**SM 20:0;O2/20:0**

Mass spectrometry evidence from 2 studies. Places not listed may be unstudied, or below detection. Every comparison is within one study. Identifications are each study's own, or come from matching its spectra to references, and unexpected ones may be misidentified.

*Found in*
• brain (Mus musculus) — 1 study
• bone marrow-derived macrophages (Mus musculus) — 1 study

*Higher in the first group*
• LPS plus IFNγ vs untreated — bone marrow-derived macrophages from mice — 1.8x (n=4)